## Palmitoyltransferase ZDHHC5 (Zdhhc5), Mus musculus

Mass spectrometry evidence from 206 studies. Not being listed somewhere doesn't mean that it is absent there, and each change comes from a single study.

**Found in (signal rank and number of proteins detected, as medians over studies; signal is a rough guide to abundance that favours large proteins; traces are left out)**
hepatoma cells | rank 2100 of 8600 (1 study)
thalamus | rank 2200 of 8800 (1 study)
colon epithelium (Mus musculus with Citrobacter rodentium) | rank 2100 of 6300 (1 study)
olfactory bulb | rank 2000 of 5200 (2 studies, 1500 to 2400)
intestinal crypts | rank 2000 of 4100 (1 study)
glomeruli | rank 3100 of 9700 (1 study)
dentate gyrus | rank 2200 of 4700 (1 study)
striatum | rank 2600 of 6500 (5 studies, 2000 to 3900)
frontal cortex | rank 2600 of 5400 (2 studies, 2300 to 2900)
Hepa 1-6 cells | rank 2900 of 6100 (2 studies, 1300 to 4400)
pancreatic islets | rank 3400 of 8500 (2 studies)
prefrontal cortex | rank 3000 of 6300 (2 studies, 2900 to 3100)
podocytes | rank 3200 of 7400 (1 study)
cultured hippocampal neurons | rank 2500 of 4400 (1 study)
NIH-3T3 cells | rank 3000 of 6200 (2 studies, 2100 to 3900)
colon epithelial cells | rank 2900 of 5800 (4 studies, 1900 to 3200)
glomerulus | rank 3100 of 6300 (3 studies, 2600 to 3300)
kidney tubules | rank 3100 of 6100 (2 studies, 3000 to 3200)
cerebellum | rank 3300 of 6600 (5 studies, 2300 to 4200)
hepatocytes | rank 3400 of 7100 (2 studies, 2500 to 4300)
retina | rank 3400 of 6700 (4 studies, 2800 to 4000)
pancreas | rank 3600 of 7400 (2 studies)
mast cells | rank 3400 of 6600 (1 study)
MEF cells | rank 3000 of 5100 (1 study)
brain | rank 3500 of 6600 (21 studies, middle half 2800 to 4000)
liver sinusoidal endothelial cells | rank 3500 of 6500 (1 study)
small cell lung cancer cells | rank 3300 of 5700 (1 study)
Neuro-2a cells | rank 3700 of 7200 (2 studies, 2900 to 4500)
liver | rank 3500 of 6400 (28 studies, middle half 2900 to 4200)
bone marrow inflammatory monocytes | rank 3600 of 6700 (1 study)
hippocampal neurons | rank 3900 of 8000 (1 study)
embryonic stem cells | rank 3200 of 5300 (2 studies, 2500 to 4000)
colon | rank 4200 of 8800 (3 studies, 3000 to 5600)
hippocampus | rank 3600 of 6300 (14 studies, middle half 2900 to 3800)
Ba/F3 cells | rank 3200 of 4900 (1 study)
cortex | rank 3700 of 6700 (1 study)
fibroblasts | rank 4000 of 7900 (1 study)
kidney | rank 3500 of 6000 (9 studies, middle half 3400 to 3800)
neural retina | rank 3600 of 6200 (2 studies, 3500 to 3700)
embryonic fibroblasts | rank 3800 of 6800 (10 studies, middle half 3600 to 4100)
cancer-associated fibroblasts | rank 3500 of 5500 (1 study)
immortalized bone marrow-derived macrophages | rank 3500 of 5600 (2 studies, 3200 to 3700)
cerebral cortex | rank 3800 of 6700 (8 studies, middle half 3300 to 4000)
small intestine | rank 3400 of 5200 (1 study)
visceral adipose tissue | rank 3900 of 6300 (2 studies, 2600 to 5100)
heart left ventricle | rank 3500 of 5000 (1 study)
hypothalamus | rank 4100 of 6700 (4 studies, 3200 to 4800)
stomach | rank 4400 of 7700 (3 studies, 4100 to 4800)
intestinal epithelial cells | rank 4300 of 7300 (1 study)
J774A.1 cells | rank 3900 of 5900 (1 study)
large intestine | rank 4300 of 7300 (1 study)
IMG microglial cells | rank 4300 of 7300 (1 study)
adipose tissue | rank 4100 of 6500 (1 study)
CD8 T cells | rank 4500 of 7700 (3 studies, 1400 to 5100)
pancreatic cancer cells | rank 4400 of 7100 (1 study)
brown adipose tissue | rank 4700 of 7900 (1 study)
RAW264.7 cells | rank 4100 of 6200 (1 study)
lung | rank 4300 of 6600 (9 studies, middle half 3900 to 5000)
paw skin | rank 4400 of 6900 (2 studies, 3900 to 4900)
subcutaneous white adipose tissue | rank 4200 of 6100 (1 study)
cortical astrocytes | rank 4400 of 6500 (1 study)
forebrain | rank 4700 of 7600 (1 study)
cytotoxic T cells | rank 4400 of 6600 (1 study)
Th2 cells | rank 4600 of 7200 (2 studies, 4300 to 4900)
subcutaneous adipose tissue | rank 5100 of 8700 (1 study)
cortical neurons | rank 5100 of 8600 (1 study)
spleen | rank 5200 of 8600 (3 studies, 4900 to 5600)
bone marrow-derived macrophages | rank 4900 of 7800 (3 studies, 3200 to 5400)
spinal cord stem cell cultures | rank 4900 of 7700 (1 study)
ML-1 cells | rank 4700 of 7000 (1 study)
CD4+ T cells | rank 5000 of 7600 (2 studies, 4600 to 5400)
lymph node T cells | rank 4800 of 7000 (1 study)
posterior presomitic mesoderm | rank 5000 of 7400 (1 study)
B16-F10 cells | rank 5000 of 7400 (1 study)
kidney glomerulus | rank 5600 of 8800 (1 study)
primary neurons | rank 6000 of 9200 (1 study)
BV-2 cells | rank 5700 of 8100 (1 study)

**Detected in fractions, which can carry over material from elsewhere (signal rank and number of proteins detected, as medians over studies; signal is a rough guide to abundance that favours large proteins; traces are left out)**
brain endothelial cells, extracellular vesicles | rank 210 of 4900 (1 study)
cytotoxic T cells, extracellular vesicles | rank 200 of 1500 (1 study)
TKE2 cells, extracellular vesicles | rank 210 of 1200 (1 study)
T-cell blasts, exosomes | rank 750 of 3100 (1 study)
dermal microvascular endothelial cells, extracellular vesicles | rank 790 of 3300 (1 study)
T-cell blasts, T-cell immunological synaptosomes | rank 870 of 3300 (1 study)
liver, nuclear extract | rank 1800 of 6500 (1 study)
kidney, nuclear extract | rank 2000 of 7200 (1 study)
cerebral cortex, synaptoneurosomes | rank 2300 of 8600 (1 study)

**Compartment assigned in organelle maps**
plasma membrane | liver, E14TG2a cells

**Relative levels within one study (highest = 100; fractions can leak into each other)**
fractions of 4T1 cells: small extracellular vesicles 100, motile vesicles 28, blebbisomes 11, large extracellular vesicles 11, down to 2800 g pellet 8

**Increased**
CD19+ B cells sorted from lymph nodes of adult C57BL/6 mice | LPS and IL-4 (24 h) vs naive | 1.5-fold (n=3)
B cells purified from lymph nodes of adult C57BL/6 mice | anti-CD40 (40 h) vs naive | 1.7-fold (n=3)
B cells purified from lymph nodes of adult C57BL/6 mice | anti-CD40 + IL-4 (40 h) vs naive | 3-fold (n=3)
B cells purified from lymph nodes of adult C57BL/6 mice | anti-IgM + anti-CD40 (40 h) vs naive | 1.7-fold (n=3)
B cells purified from lymph nodes of adult C57BL/6 mice | anti-IgM + anti-CD40 + IL-4 (40 h) vs naive | 2.1-fold (n=3)
B cells purified from lymph nodes of adult C57BL/6 mice | anti-IgM + IL-4 (40 h) vs naive | 3.4-fold (n=3)
brain of C57BL/6J mice | 4 weeks vs 1 week of age | 1.9-fold (n=9)
CD8+ T cells from wild-type mice | CD3/CD28 stimulation for 48 h vs not stimulated, Foxk1 knockout | 1.6-fold (n=4)
in vitro activated cytotoxic T lymphocytes from mouse, maintained in IL-2 | Usp30 knockout vs wild type, IL-2 maintained | 1.8-fold (n=4)
heart tissue of mice | heterozygous Chchd10 mutant knock-in vs wild type | 1.3-fold (n=4)
mouse kidney medullary (KM) cells | ethanol vs untreated, in wild-type cells | quantified only in WT EtOH (n=3)
cytoplasmic fraction of livers from 3-month-old C57BL/6 mice | hepatocyte-specific Atg7 knockout vs control | 2.6-fold
cytoplasmic fraction of livers from 3-month-old C57BL/6 mice | hepatocyte Atg7 knockout with p62 S351A vs control | 3.6-fold
macrophages differentiated in culture from mouse Hoxb8 progenitors with M-CSF | LPS (100 ng/ml, 24 h) vs untrained | 1.6-fold (n=4)
cultured primary mouse mast cells | IL-4 vs untreated | 1.8-fold (n=4)
cultured primary mouse mast cells | IgE and IL-4 vs untreated | 1.7-fold (n=4)
cultured primary mouse mast cells | IL-4 and IL-33 vs untreated | 1.5-fold (n=4)

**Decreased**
mouse embryonic fibroblasts and early iPSC colonies during reprogramming with Yamanaka factors | day 3 vs day 0 of reprogramming, CYLD-deficient | 2.3-fold (n=3)
immortalized mouse embryonic fibroblasts | Clpp knockout vs control, both with non-targeting siRNA | quantified only in control (n=3)
immortalized mouse embryonic fibroblasts | Clpp knockout plus Lonp1 knockdown vs control | quantified only in control (n=3)
primary hepatocytes isolated from liver of adult male C57BL/6NTac mice and 2D-cultured vs liver of adult male C57BL/6NTac mice | 24 h 2D culture of primary hepatocytes vs whole liver | 2-fold (n=8)

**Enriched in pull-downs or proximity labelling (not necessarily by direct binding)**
biotinylated proteins captured from hippocampal CA1 pyramidal neurons of mice | PSD95 intrabody-TurboID vs control TurboID, wild-type mice, 1 month | 2.4-fold (n=4)
biotinylated proteins captured from hippocampal CA1 pyramidal neurons of mice | PSD95 intrabody-TurboID vs control TurboID, AppNL-G-F mice, 1 month | 2.6-fold (n=4)
biotinylated proteins captured from hippocampal CA1 pyramidal neurons of mice | PSD95 intrabody-TurboID vs control TurboID, wild-type mice, 6 months | 2.6-fold (n=4)
biotinylated proteins captured from hippocampal CA1 pyramidal neurons of mice | PSD95 intrabody-TurboID vs control TurboID | 2.3-fold (n=4)
streptavidin pull-downs from biotin-labelled mouse IMCD3 cells | cilia-targeted BioID2 vs BioID2 alone, both wild type | quantified only in cilia-BioID2 WT (n=6, technical repeats)
acyl-biotin exchange pull-downs from immortalized mouse bone marrow-derived macrophages | hydroxylamine-treated vs no-hydroxylamine control, untreated cells | quantified only in untreated HA+ (n=3)
acyl-biotin exchange pull-downs from immortalized mouse bone marrow-derived macrophages | hydroxylamine-treated vs no-hydroxylamine control, LPS-stimulated cells | quantified only in LPS HA+ (n=3)
ChIP pull-downs of crosslinked chromatin from mouse liver | TRF2 ChIP vs IgG ChIP | 2-fold (n=4)
streptavidin pull-downs from somatosensory cortex of Tlx3-Cre mice (layer 5 IT neurons) | PSD-targeted TurboID vs no TurboID | 2.4-fold (n=2)
streptavidin pull-downs from somatosensory cortex of Sim1-Cre mice (layer 5 PT neurons) | PSD-targeted TurboID vs no TurboID | 2.3-fold (n=2)
streptavidin pull-downs from sternocleidomastoid muscle of biotin-injected mice | neurofascin-155-TurboID proximity labelling vs no-TurboID control | quantified only in Nfasc-TurboID (n=2)

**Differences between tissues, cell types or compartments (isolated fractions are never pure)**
extracellular vesicles from mouse 4T1 breast cancer cells | MoVes vs small EVs | 3.2-fold lower (n=3)
extracellular vesicles from mouse 4T1 breast cancer cells | MoVes vs large EVs | 2.1-fold higher (n=3)
Mus musculus | dorsal spinal cord vs dorsal root ganglia | quantified only in Spinal cord (n=6)
Mus musculus | liver vs brain | 1.3-fold lower (n=2)
Mus musculus | liver vs brain | 1.4-fold lower (n=2)
Mus musculus T-cell blasts | TIS vs parental cell lysate | quantified only in CD8 TIS (n=3)
Mus musculus T-cell blasts | exosomes vs parental cell lysate | quantified only in CD8 exosomes (n=3)

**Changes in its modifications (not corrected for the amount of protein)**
S296 phosphorylation (Q8VDZ4): mouse 3T3-L1 adipocytes differentiated in culture | TNF vs untreated, both insulin-stimulated | 1.8-fold lower (n=4)
S296 phosphorylation (Q8VDZ4): mouse 3T3-L1 adipocytes differentiated in culture | dexamethasone vs untreated, both unstimulated | 1.7-fold lower (n=4)
S296 phosphorylation (Q8VDZ4): mouse 3T3-L1 adipocytes differentiated in culture | TNF vs untreated, both unstimulated | 2.4-fold lower (n=4)
S296 phosphorylation (Q8VDZ4): mouse Ba/F3 pro-B cells expressing JAK2 V617F | Ybx1 shRNA knockdown vs non-targeting shRNA | 1.7-fold higher (n=4)
S296 phosphorylation (Q8VDZ4): ULK1/ULK2 double knockout mouse embryonic fibroblasts | HBSS starvation (1 h) vs fed DMEM, in ULK1-re-expressing cells | 2.4-fold higher (n=5)
S296 phosphorylation (Q8VDZ4): mouse NIH3T3 cell clones stably expressing human Erk1 | BVD-523 vs no inhibitor, Erk1 R84S, day 3 | 2.8-fold lower (n=3)
S299 phosphorylation (Q8VDZ4): mouse 3T3-L1 adipocytes differentiated in culture | TNF vs untreated, both insulin-stimulated | 2-fold lower (n=4)
S299 phosphorylation (Q8VDZ4): mouse 3T3-L1 adipocytes differentiated in culture | TNF vs untreated, both unstimulated | 2.4-fold lower (n=4)
S307 phosphorylation (Q8VDZ4): mouse 3T3-L1 adipocytes differentiated in culture | dexamethasone vs untreated, both insulin-stimulated | 16-fold lower (n=4)
S380 phosphorylation (Q8VDZ4): mouse Ba/F3 pro-B cells expressing JAK2 | JAK2 V617F vs wild-type JAK2, both untreated | 2.1-fold lower (n=4)
S380 phosphorylation (Q8VDZ4): mouse Ba/F3 pro-B cells expressing JAK2 | ruxolitinib and EPO vs EPO alone, wild-type JAK2 | 2.4-fold lower (n=4)
S380 phosphorylation (Q8VDZ4): mouse embryonic stem cells (E14TG2a) differentiated towards epiblast-like cells | 72 h of epiblast-like cell induction vs untreated | 2.5-fold lower (n=4)
S380 phosphorylation (Q8VDZ4): mouse embryonic stem cells grown in SILAC medium | etoposide (0.5 µM, 4 h) vs untreated | 4-fold higher (n=2)
S380 phosphorylation (Q8VDZ4): mouse NIH3T3 cell clones stably expressing human Erk1 | day 3 vs day 1 after plating, Erk1 R84H | 4.6-fold lower (n=3)
S380 phosphorylation (Q8VDZ4): mouse NIH3T3 cell clones stably expressing human Erk1 | BVD-523 vs no inhibitor, wild-type Erk1, day 3 | 2.7-fold lower (n=3)
S380 phosphorylation (Q8VDZ4): mouse NIH3T3 cell clones stably expressing human Erk1 | BVD-523 vs no inhibitor, Erk1 R84S, day 3 | 4.4-fold lower (n=3)
S395 phosphorylation (Q8VDZ4): mouse 3T3-L1 adipocytes differentiated in culture | insulin (100 nM, 10 min) vs no insulin, in control cells | 33-fold higher (n=6)
S395 phosphorylation (Q8VDZ4): mouse 3T3-L1 adipocytes differentiated in culture | insulin (100 nM, 10 min) vs no insulin, in dexamethasone-treated cells | 7.4-fold higher (n=4)
S395 phosphorylation (Q8VDZ4): mouse 3T3-L1 adipocytes differentiated in culture | insulin (100 nM, 10 min) vs no insulin, in TNF-treated cells | 21-fold higher (n=4)
S395 phosphorylation (Q8VDZ4): mouse 3T3-L1 adipocytes differentiated in culture | insulin (100 nM, 10 min) vs no insulin, in antimycin A-treated cells | 7.6-fold higher (n=4)
S395 phosphorylation (Q8VDZ4): mouse 3T3-L1 adipocytes differentiated in culture | chronic insulin vs untreated, both insulin-stimulated | 9.1-fold lower (n=4)
S395 phosphorylation (Q8VDZ4): mouse Ba/F3 pro-B cells expressing JAK2 | EPO vs untreated, wild-type JAK2 | quantified only in WT EPO (n=4)
S395 phosphorylation (Q8VDZ4): mouse Ba/F3 pro-B cells expressing JAK2 | ruxolitinib and EPO vs EPO alone, wild-type JAK2 | quantified only in WT EPO (n=4)
S398 phosphorylation (Q8VDZ4): mouse 3T3-L1 adipocytes differentiated in culture | insulin (100 nM, 10 min) vs no insulin, in control cells | 2-fold lower (n=6)
S398 phosphorylation (Q8VDZ4): mouse 3T3-L1 adipocytes differentiated in culture | insulin (100 nM, 10 min) vs no insulin, in dexamethasone-treated cells | 2.1-fold lower (n=4)
S398 phosphorylation (Q8VDZ4): mouse 3T3-L1 adipocytes differentiated in culture | dexamethasone vs untreated, both unstimulated | 1.7-fold higher (n=4)
S398 phosphorylation (Q8VDZ4): mouse Ba/F3 pro-B cells expressing JAK2 | EPO vs untreated, wild-type JAK2 | 2.9-fold higher (n=4)
S398 phosphorylation (Q8VDZ4): mouse Ba/F3 pro-B cells expressing JAK2 | ruxolitinib and EPO vs EPO alone, wild-type JAK2 | quantified only in WT EPO (n=4)
S398 phosphorylation (Q8VDZ4): ULK1/ULK2 double knockout mouse embryonic fibroblasts | HBSS starvation (1 h) vs fed DMEM, in ULK1-re-expressing cells | 2-fold higher (n=5)
S398+S406 phosphorylation (Q8VDZ4): cortex of 4-6 week-old mice | TrkC D240A;D242A knock-in vs wild type | 1.5-fold lower (n=4)
S406 phosphorylation (Q8VDZ4): mouse Ba/F3 pro-B cells expressing JAK2 | EPO vs untreated, wild-type JAK2 | quantified only in WT EPO (n=4)
S406 phosphorylation (Q8VDZ4): mouse Ba/F3 pro-B cells expressing JAK2 | ruxolitinib and EPO vs EPO alone, wild-type JAK2 | quantified only in WT EPO (n=4)
S406 phosphorylation (Q8VDZ4): mouse embryonic stem cells (E14TG2a) differentiated towards epiblast-like cells | 1 h of epiblast-like cell induction vs untreated | 4.8-fold higher (n=4)
S409 and/or T411 phosphorylation (Q8VDZ4): mouse 3T3-L1 adipocytes differentiated in culture | TNF vs untreated, both insulin-stimulated | 1.5-fold lower (n=4)
S425 phosphorylation (Q8VDZ4): mouse 3T3-L1 adipocytes differentiated in culture | LY2090314 (100 nM, 20 min) vs DMSO | 3.9-fold lower (n=4)
S425 phosphorylation (Q8VDZ4): mouse 3T3-L1 adipocytes differentiated in culture | chronic insulin vs untreated, both insulin-stimulated | 1.7-fold lower (n=4)
S425 phosphorylation (Q8VDZ4): mouse Ba/F3 pro-B cells expressing JAK2 V617F | MEK inhibitor vs DMSO | 5.5-fold lower (n=4)
S425 phosphorylation (Q8VDZ4): left ventricle tissue of adult mice | enalapril and metoprolol vs saline, in sham-operated mice | 2.4-fold higher (n=6)
S427 phosphorylation (Q8VDZ4): mouse Ba/F3 pro-B cells expressing JAK2 V617F | MEK inhibitor vs DMSO | 4.4-fold lower (n=4)
S428 phosphorylation (Q8VDZ4): mouse Ba/F3 pro-B cells expressing JAK2 V617F | MEK inhibitor vs DMSO | 4.1-fold lower (n=4)
S432 phosphorylation (Q8VDZ4): mouse 3T3-L1 adipocytes differentiated in culture | insulin (100 nM, 10 min) vs no insulin, in MPQ-treated cells | 1.5-fold higher (n=4)
S432 phosphorylation (Q8VDZ4): mouse 3T3-L1 adipocytes differentiated in culture | chronic insulin vs untreated, both insulin-stimulated | 2.4-fold lower (n=4)
S432 phosphorylation (Q8VDZ4): ULK1/ULK2 double knockout mouse embryonic fibroblasts | HBSS starvation (1 h) vs fed DMEM, in ULK1-re-expressing cells | 1.5-fold higher (n=5)
S432 phosphorylation (Q8VDZ4): mouse embryonic stem cells (E14TG2a) differentiated towards epiblast-like cells | 72 h of epiblast-like cell induction vs untreated | 2.6-fold lower (n=4)
S455 phosphorylation (Q8VDZ4): cortex of 4-6 week-old mice | TrkC D240A;D242A knock-in vs wild type | 1.4-fold higher (n=4)
S455 phosphorylation (Q8VDZ4): hippocampus of 4-week-old mice | TrkC D240A;D242A knock-in vs wild type | 1.5-fold higher (n=4)
S458 phosphorylation (Q8VDZ4): cultured hippocampal neurons from mouse embryos (DIV21) | high KCl (56 mM, 5 min) vs low KCl (5.6 mM, 5 min) | 1.7-fold lower (n=4)
S529 phosphorylation (Q8VDZ4): mouse 3T3-L1 adipocytes differentiated in culture | dexamethasone vs untreated, both insulin-stimulated | 1.7-fold lower (n=4)
S529 phosphorylation (Q8VDZ4): mouse 3T3-L1 adipocytes differentiated in culture | dexamethasone vs untreated, both unstimulated | 1.8-fold lower (n=4)
S554 phosphorylation (Q8VDZ4): mouse 3T3-L1 adipocytes differentiated in culture | dexamethasone vs untreated, both insulin-stimulated | 1.5-fold lower (n=4)
S554 phosphorylation (Q8VDZ4): mouse Ba/F3 pro-B cells expressing JAK2 V617F | MEK inhibitor vs DMSO | 1.6-fold lower (n=4)
S587 phosphorylation (Q8VDZ4): hippocampus of adult male C57BL/6N mice | pilocarpine-induced status epilepticus vs mock treatment, both 4 h after, diazepam given to both | 1.8-fold higher (n=4)
S593 phosphorylation (Q8VDZ4): Erk1-knockout, Erk2-null mouse embryonic stem cells expressing analogue-sensitive Erk2 Q103A and inducible cRAF-ErT2 | 4OHT induction of cRAF-ErT2 (2 h) vs non-induced, both with DMSO | 2.4-fold lower (n=3)
S593 phosphorylation (Q8VDZ4): Erk1-knockout, Erk2-null mouse embryonic stem cells expressing analogue-sensitive Erk2 Q103A and inducible cRAF-ErT2 | 1-NM-PP1 vs DMSO pretreatment, both with 4OHT induction | 2.1-fold higher (n=3)
S593 phosphorylation (Q8VDZ4): mouse NMuMG mammary epithelial cells stably expressing the indicated construct | Fgfr2 lacking exon 18 fused to Bicc1 vs full-length Fgfr2 fused to Bicc1 | 1.9-fold higher (n=3)
S621 phosphorylation (Q8VDZ4): mouse embryonic stem cells grown in SILAC medium | cisplatin (5 µM, 4 h) vs untreated | 1.8-fold lower (n=6)
S621 phosphorylation (Q8VDZ4): mouse embryonic stem cells grown in SILAC medium | etoposide (0.5 µM, 4 h) vs untreated | 2.7-fold lower (n=2)
S621 phosphorylation (UID53812): mouse IB10 embryonic stem cells | 1 Gy X-rays vs unirradiated, 5 min after irradiation | 1.8-fold higher (n=6)
S621 phosphorylation (Q8VDZ4): mouse NMuMG mammary epithelial cells stably expressing the indicated construct | Fgfr2 lacking exon 18 overexpression vs GFP | 2.1-fold higher (n=4)
S621 phosphorylation (Q8VDZ4): mouse NMuMG mammary epithelial cells stably expressing the indicated construct | Fgfr2 lacking exon 18 vs full-length Fgfr2 | 1.5-fold higher (n=4)
S621 phosphorylation (Q8VDZ4): mouse NMuMG mammary epithelial cells stably expressing the indicated construct | Fgfr2 lacking exon 18 fused to Bicc1 vs full-length Fgfr2 fused to Bicc1 | 1.6-fold higher (n=3)
S684 phosphorylation (Q8VDZ4): mouse 3T3-L1 adipocytes differentiated in culture | chronic insulin vs untreated, both insulin-stimulated | 1.6-fold higher (n=4)
S684 phosphorylation (Q8VDZ4): mouse 3T3-L1 adipocytes differentiated in culture | dexamethasone vs untreated, both unstimulated | 1.8-fold lower (n=4)
S684 phosphorylation (Q8VDZ4): mouse Ba/F3 pro-B cells expressing JAK2 | ruxolitinib and EPO vs EPO alone, wild-type JAK2 | 2.3-fold higher (n=4)
S684 phosphorylation (Q8VDZ4): mouse Ba/F3 cells expressing FLT3-ITD with the insertion in the juxtamembrane domain | quizartinib (24 h) vs untreated | 2.1-fold lower (n=4)
S684 phosphorylation (Q8VDZ4): left ventricle tissue of adult mice | enalapril and metoprolol vs saline, in sham-operated mice | 2.3-fold higher (n=6)
S693 phosphorylation (Q8VDZ4): mouse 3T3-L1 adipocytes differentiated in culture | insulin (100 nM, 10 min) vs no insulin, in control cells | 2-fold higher (n=6)
S693 phosphorylation (Q8VDZ4): mouse Ba/F3 pro-B cells expressing JAK2 | ruxolitinib and EPO vs EPO alone, wild-type JAK2 | 2.6-fold higher (n=4)
S694 phosphorylation (Q8VDZ4): mouse 3T3-L1 adipocytes differentiated in culture | insulin (100 nM, 10 min) vs no insulin, in antimycin A-treated cells | 4.7-fold higher (n=4)
S694 phosphorylation (Q8VDZ4): mouse Ba/F3 pro-B cells expressing JAK2 | ruxolitinib and EPO vs EPO alone, wild-type JAK2 | 4.1-fold lower (n=4)
S694 phosphorylation (Q8VDZ4): mouse NMuMG mammary epithelial cells stably expressing the indicated construct | Fgfr2 lacking exon 18 vs full-length Fgfr2 | quantified only in Fgfr2-dE18 (n=4)
T303 phosphorylation (Q8VDZ4): cultured hippocampal neurons from mouse embryos (DIV21) | high KCl (56 mM, 5 min) vs low KCl (5.6 mM, 5 min) | 1.6-fold higher (n=4)
T454 phosphorylation (Q8VDZ4): cultured hippocampal neurons from mouse embryos (DIV21) | high KCl (56 mM, 5 min) vs low KCl (5.6 mM, 5 min) | 1.7-fold lower (n=4)
Y396 phosphorylation (Q8VDZ4): mouse 3T3-L1 adipocytes differentiated in culture | insulin (100 nM, 10 min) vs no insulin, in control cells | 11-fold higher (n=6)
Y396 phosphorylation (Q8VDZ4): mouse 3T3-L1 adipocytes differentiated in culture | insulin (100 nM, 10 min) vs no insulin, in TNF-treated cells | 8.5-fold higher (n=4)
Y396 phosphorylation (Q8VDZ4): mouse 3T3-L1 adipocytes differentiated in culture | chronic insulin vs untreated, both insulin-stimulated | 9.3-fold lower (n=4)
Y533 phosphotyrosine (Q8VDZ4): mouse NMuMG mammary epithelial cells stably expressing the indicated construct | Fgfr2 lacking exon 18 vs full-length Fgfr2 | 2.5-fold lower (n=3)